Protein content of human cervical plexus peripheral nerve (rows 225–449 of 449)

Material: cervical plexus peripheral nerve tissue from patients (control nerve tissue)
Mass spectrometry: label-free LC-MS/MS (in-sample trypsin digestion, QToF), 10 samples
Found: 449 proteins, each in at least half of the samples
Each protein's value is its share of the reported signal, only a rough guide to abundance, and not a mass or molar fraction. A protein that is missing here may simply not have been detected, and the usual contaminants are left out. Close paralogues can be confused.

Gene name	Protein id	Description	Amount (%)
FNDC11	Q9BVV2	Fibronectin type III domain-containing protein 11	0.081
RRAS	P10301	Ras-related protein R-Ras	0.08
HADHB	P55084	Trifunctional enzyme subunit beta, mitochondrial	0.08
GDI1	P31150	Rab GDP dissociation inhibitor alpha	0.08
ACAT1	P24752	Acetyl-CoA acetyltransferase, mitochondrial	0.08
SPTA1	P02549	Spectrin alpha chain, erythrocytic 1	0.08
XP_005253288.1	XP_005253288.1	CD44 antigen isoform X1	0.079
HSP90B1	P14625	Endoplasmin	0.079
GRHPR	Q9UBQ7	Glyoxylate reductase/hydroxypyruvate reductase	0.078
SERPINF1	P36955	Pigment epithelium-derived factor	0.078
CYB5R3	P00387	NADH-cytochrome b5 reductase 3	0.078
CS	O75390	Citrate synthase, mitochondrial	0.078
ENO2	P09104	Gamma-enolase	0.078
STOM	P27105	Stomatin	0.078
CADM4	Q8NFZ8	Cell adhesion molecule 4	0.077
UBA1	P22314	Ubiquitin-like modifier-activating enzyme 1	0.076
YWHAE	P62258	14-3-3 protein epsilon	0.076
RAB7A	P51149	Ras-related protein Rab-7a	0.076
ARF1/ARF3	P84077	ADP-ribosylation factor 1	0.074
SNCA	P37840	Alpha-synuclein	0.074
PLG	P00747	Plasminogen	0.073
SPTB	P11277	Spectrin beta chain, erythrocytic	0.073
TUBB4A	P04350	Tubulin beta-4A chain	0.073
UBE2L3/UBE2L5	P68036	Ubiquitin-conjugating enzyme E2 L3	0.072
CNN3	Q15417	Calponin-3	0.072
PFKM	P08237	ATP-dependent 6-phosphofructokinase, muscle type	0.072
SEPTIN2	Q15019	Septin-2	0.072
RACK1	P63244	Small ribosomal subunit protein RACK1	0.072
SGCD	Q92629	Delta-sarcoglycan	0.072
CKB	P12277	Creatine kinase B-type	0.071
RPL6	Q02878	Large ribosomal subunit protein eL6	0.071
VWF	P04275	von Willebrand factor	0.071
GC	P02774	Vitamin D-binding protein	0.07
KCTD12	Q96CX2	BTB/POZ domain-containing protein KCTD12	0.068
CCT3	P49368	T-complex protein 1 subunit gamma	0.066
P4HB	P07237	Protein disulfide-isomerase	0.066
L1CAM	P32004	Neural cell adhesion molecule L1	0.066
TPM4	P67936	Tropomyosin alpha-4 chain	0.066
SEPTIN9	Q9UHD8	Septin-9	0.065
ADD1	P35611	Alpha-adducin	0.065
CDC42	P60953	Cell division control protein 42 homolog	0.065
ITIH2	P19823	Inter-alpha-trypsin inhibitor heavy chain H2	0.065
GNAS	P63092	Guanine nucleotide-binding protein G(s) subunit alpha isoforms short	0.065
HSD17B10	Q99714	3-hydroxyacyl-CoA dehydrogenase type-2	0.064
HK1	P19367	Hexokinase-1	0.064
AHCY	P23526	Adenosylhomocysteinase	0.064
ALDH6A1	Q02252	Methylmalonate-semialdehyde/malonate-semialdehyde dehydrogenase [acylating], mitochondrial	0.064
DDAH2	O95865	Putative hydrolase DDAH2	0.064
FERMT2	Q96AC1	Fermitin family homolog 2	0.063
MYH11	P35749	Myosin-11	0.063
GATD3	P0DPI2	Glutamine amidotransferase-like class 1 domain-containing protein 3, mitochondrial	0.063
S100A1	P23297	Protein S100-A1	0.062
HSPA9	P38646	Stress-70 protein, mitochondrial	0.062
SOD2	P04179	Superoxide dismutase [Mn], mitochondrial	0.061
NPEPPS	P55786	Puromycin-sensitive aminopeptidase	0.061
ATP6V1A	P38606	V-type proton ATPase catalytic subunit A	0.061
BCAM	P50895	Basal cell adhesion molecule	0.061
PFKL	P17858	ATP-dependent 6-phosphofructokinase, liver type	0.061
CAND1	Q86VP6	Cullin-associated NEDD8-dissociated protein 1	0.06
VDAC2	P45880	Non-selective voltage-gated ion channel VDAC2	0.06
NDRG2	Q9UN36	Protein NDRG2	0.06
PDIA3	P30101	Protein disulfide-isomerase A3	0.06
FLOT1	O75955	Flotillin-1	0.059
GNAI2	P04899	Guanine nucleotide-binding protein G(i) subunit alpha-2	0.059
MT-CO2	P00403	Cytochrome c oxidase subunit 2	0.059
AGRN	O00468	Agrin	0.059
IDH1	O75874	Isocitrate dehydrogenase [NADP] cytoplasmic	0.059
OLFML1	Q6UWY5	Olfactomedin-like protein 1	0.059
HSPE1	P61604	10 kDa heat shock protein, mitochondrial	0.059
FSCN1	Q16658	Fascin	0.058
EPB42	P16452	Protein 4.2	0.057
GLO1	Q04760	Lactoylglutathione lyase	0.057
HP1BP3	Q5SSJ5	Heterochromatin protein 1-binding protein 3	0.057
PEA15	Q15121	Astrocytic phosphoprotein PEA-15	0.056
ETFA	P13804	Electron transfer flavoprotein subunit alpha, mitochondrial	0.056
IQGAP1	P46940	Ras GTPase-activating-like protein IQGAP1	0.056
THBS1	P07996	Thrombospondin-1	0.055
FLOT2	Q14254	Flotillin-2	0.055
ACLY	P53396	ATP-citrate synthase	0.055
RAD23B	P54727	UV excision repair protein RAD23 homolog B	0.055
DDAH1	O94760	N(G),N(G)-dimethylarginine dimethylaminohydrolase 1	0.055
UQCRC2	P22695	Cytochrome b-c1 complex subunit 2, mitochondrial	0.055
HADH	Q16836	Hydroxyacyl-coenzyme A dehydrogenase, mitochondrial	0.054
DAG1	Q14118	Dystroglycan 1	0.054
HNRNPA2B1	P22626	Heterogeneous nuclear ribonucleoproteins A2/B1	0.054
ACO2	Q99798	Aconitate hydratase, mitochondrial	0.053
GSTM3	P21266	Glutathione S-transferase Mu 3	0.052
MAPK1	P28482	Mitogen-activated protein kinase 1	0.052
LMNA	P02545	Prelamin-A/C	0.051
SLC25A3	Q00325	Solute carrier family 25 member 3	0.051
XRCC5	P13010	X-ray repair cross-complementing protein 5	0.051
PDIA6	Q15084	Protein disulfide-isomerase A6	0.051
CTNNB1	P35222	Catenin beta-1	0.05
CD36	P16671	Platelet glycoprotein 4	0.05
SERPINF2	P08697	Alpha-2-antiplasmin	0.05
RPL21	P46778	Large ribosomal subunit protein eL21	0.05
CYB5R2	Q6BCY4	NADH-cytochrome b5 reductase 2	0.05
ESYT1	Q9BSJ8	Extended synaptotagmin-1	0.05
PNP	P00491	Purine nucleoside phosphorylase	0.05
TMEM43	Q9BTV4	Transmembrane protein 43	0.049
H2AC11/H2AC18/H2AC7	P0C0S8	Histone H2A type 1	0.049
HNRNPD	Q14103	Heterogeneous nuclear ribonucleoprotein D0	0.048
LASP1	Q14847	LIM and SH3 domain protein 1	0.048
SVIP	Q8NHG7	Small VCP/p97-interacting protein	0.048
MATN2	O00339	Matrilin-2	0.048
SERPINH1	P50454	Serpin H1	0.047
CCT4	P50991	T-complex protein 1 subunit delta	0.047
BCAS1	O75363	Breast carcinoma-amplified sequence 1	0.047
TUFM	P49411	Elongation factor Tu, mitochondrial	0.046
CNN1	P51911	Calponin-1	0.045
KPNB1	Q14974	Importin subunit beta-1	0.045
ADD3	Q9UEY8	Gamma-adducin	0.045
HNRNPM	P52272	Heterogeneous nuclear ribonucleoprotein M	0.045
HNRNPA1/HNRNPA1L3	P09651	Heterogeneous nuclear ribonucleoprotein A1	0.045
CTNNA1	P35221	Catenin alpha-1	0.045
MVP	Q14764	Major vault protein	0.044
TLN2	Q9Y4G6	Talin-2	0.044
ITIH4	Q14624	Inter-alpha-trypsin inhibitor heavy chain H4	0.043
ARL6IP5	O75915	PRA1 family protein 3	0.043
HINT1	P49773	Adenosine 5'-monophosphoramidase HINT1	0.043
RPN2	P04844	Dolichyl-diphosphooligosaccharide--protein glycosyltransferase subunit 2	0.043
GOT2	P00505	Aspartate aminotransferase, mitochondrial	0.043
USP5	P45974	Ubiquitin carboxyl-terminal hydrolase 5	0.042
DMD	P11532	Dystrophin	0.042
CALR	P27797	Calreticulin	0.042
UTRN	P46939	Utrophin	0.042
RPS3	P23396	Small ribosomal subunit protein uS3	0.042
ACADVL	P49748	Very long-chain specific acyl-CoA dehydrogenase, mitochondrial	0.042
EIF5A	P63241	Eukaryotic translation initiation factor 5A-1	0.042
VDAC1	P21796	Non-selective voltage-gated ion channel VDAC1	0.042
C1QC	P02747	Complement C1q subcomponent subunit C	0.041
SCCPDH	Q8NBX0	Saccharopine dehydrogenase-like oxidoreductase	0.041
MGLL	Q99685	Monoglyceride lipase	0.04
WARS1	P23381	Tryptophan--tRNA ligase, cytoplasmic	0.04
RPS7	P62081	Small ribosomal subunit protein eS7	0.04
GSTO1	P78417	Glutathione S-transferase omega-1	0.04
NP_001362476.1	NP_001362476.1	target of Nesh-SH3 isoform 8 precursor	0.04
UBE2N	P61088	Ubiquitin-conjugating enzyme E2 N	0.039
EEF1G	P26641	Elongation factor 1-gamma	0.039
GLUD1	P00367	Glutamate dehydrogenase 1, mitochondrial	0.039
PSME1	Q06323	Proteasome activator complex subunit 1	0.039
CAMK2B/CAMK2G	Q13554	Calcium/calmodulin-dependent protein kinase type II subunit beta	0.039
NES	P48681	Nestin	0.038
RPSA/RPSA2	P08865	Small ribosomal subunit protein uS2	0.038
OGDH	Q02218	2-oxoglutarate dehydrogenase complex component E1	0.038
NCAM1	P13591	Neural cell adhesion molecule 1	0.037
ARHGDIA	P52565	Rho GDP-dissociation inhibitor 1	0.037
PODN	Q7Z5L7	Podocan	0.037
DCTN2	Q13561	Dynactin subunit 2	0.036
RPS13	P62277	Small ribosomal subunit protein uS15	0.036
LRP1	Q07954	Prolow-density lipoprotein receptor-related protein 1	0.035
ATP5PB	P24539	ATP synthase peripheral stalk subunit b, mitochondrial	0.035
ATP5PO	P48047	ATP synthase peripheral stalk subunit OSCP, mitochondrial	0.035
CRYZ	Q08257	Quinone oxidoreductase	0.034
RPS17	P08708	Small ribosomal subunit protein eS17	0.034
CYB5A	P00167	Cytochrome b5	0.034
PCBP1	Q15365	Poly(rC)-binding protein 1	0.034
EHD4	Q9H223	EH domain-containing protein 4	0.034
CCT6A	P40227	T-complex protein 1 subunit zeta	0.033
XRCC6	P12956	X-ray repair cross-complementing protein 6	0.033
PAPLN	O95428	Papilin	0.033
ILF2	Q12905	Interleukin enhancer-binding factor 2	0.033
CNTN1	Q12860	Contactin-1	0.032
PLS3	P13797	Plastin-3	0.032
ADAM10	O14672	Disintegrin and metalloproteinase domain-containing protein 10	0.032
RPS9	P46781	Small ribosomal subunit protein uS4	0.031
HNRNPU	Q00839	Heterogeneous nuclear ribonucleoprotein U	0.031
EMILIN1	Q9Y6C2	EMILIN-1	0.03
MSN	P26038	Moesin	0.03
GATM	P50440	Glycine amidinotransferase, mitochondrial	0.03
RPL3	P39023	Large ribosomal subunit protein uL3	0.029
PHGDH	O43175	D-3-phosphoglycerate dehydrogenase	0.029
CFB	P00751	Complement factor B	0.028
RAC1	P63000	Ras-related C3 botulinum toxin substrate 1	0.028
MATR3	P43243	Matrin-3	0.028
INF2	Q27J81	Inverted formin-2	0.028
CCT2	P78371	T-complex protein 1 subunit beta	0.028
ATP1B1	P05026	Sodium/potassium-transporting ATPase subunit beta-1	0.027
DCTN1	Q14203	Dynactin subunit 1	0.026
SERPIND1	P05546	Heparin cofactor 2	0.025
ECH1	Q13011	Delta(3,5)-Delta(2,4)-dienoyl-CoA isomerase, mitochondrial	0.025
IDH2	P48735	Isocitrate dehydrogenase [NADP], mitochondrial	0.025
MARCKS	P29966	Myristoylated alanine-rich C-kinase substrate	0.024
FH	P07954	Fumarate hydratase, mitochondrial	0.024
GSTK1	Q9Y2Q3	Glutathione S-transferase kappa 1	0.024
SORBS1	Q9BX66	Sorbin and SH3 domain-containing protein 1	0.024
TMOD2	Q9NZR1	Tropomodulin-2	0.024
ATP6V1B2	P21281	V-type proton ATPase subunit B, brain isoform	0.023
RPS10	P46783	Small ribosomal subunit protein eS10	0.023
POSTN	Q15063	Periostin	0.023
AVIL	O75366	Advillin	0.023
ACO1	P21399	Cytoplasmic aconitate hydratase	0.023
UQCRC1	P31930	Cytochrome b-c1 complex subunit 1, mitochondrial	0.022
HSPB6	O14558	Heat shock protein beta-6	0.022
PPP1R7	Q15435	Protein phosphatase 1 regulatory subunit 7	0.022
IMMT	Q16891	MICOS complex subunit MIC60	0.022
PSMA6	P60900	Proteasome subunit alpha type-6	0.022
ASPH	Q12797	Aspartyl/asparaginyl beta-hydroxylase	0.021
ARPC4	P59998	Actin-related protein 2/3 complex subunit 4	0.021
ATIC	P31939	Bifunctional purine biosynthesis protein ATIC	0.021
RPL10A	P62906	Large ribosomal subunit protein uL1	0.021
ME1	P48163	NADP-dependent malic enzyme	0.021
RAN	P62826	GTP-binding nuclear protein Ran	0.021
HSPA2	P54652	Heat shock-related 70 kDa protein 2	0.02
SH3GLB2	Q9NR46	Endophilin-B2	0.019
LMNB2	Q03252	Lamin-B2	0.019
NPM1	P06748	Nucleophosmin	0.018
FBN1	P35555	Fibrillin-1	0.018
GNAQ	P50148	Guanine nucleotide-binding protein G(q) subunit alpha	0.017
HSPA4	P34932	Heat shock 70 kDa protein 4	0.016
SQOR	Q9Y6N5	Sulfide:quinone oxidoreductase, mitochondrial	0.016
ECHS1	P30084	Enoyl-CoA hydratase, mitochondrial	0.016
SEPTIN11	Q9NVA2	Septin-11	0.015
TARDBP	Q13148	TAR DNA-binding protein 43	0.015
FBL	P22087	rRNA 2'-O-methyltransferase fibrillarin	0.015
RPL15	P61313	Large ribosomal subunit protein eL15	0.015
INA	Q16352	Alpha-internexin	0.013
GNA11/GNA14	P29992	Guanine nucleotide-binding protein subunit alpha-11	0.013
PYGL	P06737	Glycogen phosphorylase, liver form	0.012
ANK3	Q12955	Ankyrin-3	0.012
RPL9	P32969	Large ribosomal subunit protein uL6	0.01
PLIN4	Q96Q06	Perilipin-4	0.0096
PRKAR1A	P10644	cAMP-dependent protein kinase type I-alpha regulatory subunit	0.0095
NGFR	P08138	Tumor necrosis factor receptor superfamily member 16	0.0093
ACADS	P16219	Short-chain specific acyl-CoA dehydrogenase, mitochondrial	0.0093